**Drosophila melanogaster mael – Maelstrom, isoform D**

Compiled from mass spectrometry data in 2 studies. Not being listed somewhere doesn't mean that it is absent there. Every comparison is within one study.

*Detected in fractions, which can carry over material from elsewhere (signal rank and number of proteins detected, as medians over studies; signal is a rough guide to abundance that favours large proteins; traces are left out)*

- embryo, nucleus [rank 860 of 3600 (1 study)]

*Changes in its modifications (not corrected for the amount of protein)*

- K389 SUMOylation (diGly remnant on lysine) (Q9VNS0): 6xHis-SUMO-TR pull-down vs wild-type control pull-down — ovaries of adult Drosophila melanogaster, Ni-affinity purified and K-GG enriched — quantified only in His-SUMO (n=3)
- K442 SUMOylation (diGly remnant on lysine) (Q9VNS0): 6xHis-SUMO-TR pull-down vs wild-type control pull-down — ovaries of adult Drosophila melanogaster, Ni-affinity purified and K-GG enriched — quantified only in His-SUMO (n=3)
- K456 SUMOylation (diGly remnant on lysine) (Q9VNS0): 6xHis-SUMO-TR pull-down vs wild-type control pull-down — ovaries of adult Drosophila melanogaster, Ni-affinity purified and K-GG enriched — quantified only in His-SUMO (n=3)